**Ccdc25 (Coiled-coil domain-containing protein 25) in Rattus norvegicus [D4AAU6]**

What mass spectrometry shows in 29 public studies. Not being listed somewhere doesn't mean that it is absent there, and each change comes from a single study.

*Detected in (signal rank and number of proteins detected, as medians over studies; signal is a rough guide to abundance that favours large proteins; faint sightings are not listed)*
  submandibular gland | rank 1400 of 4700 (1 study)
  thymus | rank 1400 of 3800 (1 study)
  cultured neuronal cells | rank 1800 of 6300 (1 study)
  cardiomyocytes | rank 1800 of 5500 (1 study)
  right atrium | rank 2000 of 5700 (1 study)
  right ventricle | rank 2000 of 5300 (1 study)
  NR8383 cells | rank 2200 of 6000 (1 study)
  left ventricle | rank 2100 of 5400 (1 study)
  hippocampus | rank 2600 of 8000 (3 studies, 2300 to 2800)
  kidney | rank 2700 of 7600 (2 studies, 1700 to 3600)
  left atrium | rank 2400 of 5600 (1 study)
  frontal cortex | rank 2300 of 4800 (1 study)
  spinal cord | rank 2700 of 6700 (2 studies, 1300 to 4200)
  liver | rank 2200 of 4400 (4 studies, 2000 to 2400)
  heart | rank 2500 of 5500 (2 studies, 2100 to 2800)
  heart primordium | rank 3100 of 7200 (1 study)
  PC12 cells | rank 2200 of 3600 (1 study)
  astrocytes | rank 2300 of 3700 (1 study)
  INS-1E cells | rank 4100 of 10000 (1 study)
  medial amygdala | rank 2800 of 4500 (1 study)
  primitive heart tube | rank 3600 of 7100 (1 study)
  bone marrow mesenchymal stromal cells | rank 3800 of 7300 (1 study)
  INS-1 cells | rank 3300 of 5000 (1 study)
  trigeminal ganglion | rank 3300 of 4800 (1 study)
  neurointermediate lobe of pituitary | rank 4100 of 7400 (2 studies, 3300 to 4900)

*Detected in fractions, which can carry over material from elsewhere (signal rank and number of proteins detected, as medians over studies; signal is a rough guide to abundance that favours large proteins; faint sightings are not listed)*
  INS-1E cells, cytoplasm | rank 2000 of 6800 (1 study)

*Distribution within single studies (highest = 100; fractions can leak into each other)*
  fractions of INS-1E cells: cytoplasm 100, whole 34

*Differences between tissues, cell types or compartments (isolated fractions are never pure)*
  cytoplasm vs total lysate, in Rattus norvegicus INS-1E cells: 2-fold higher (n=3)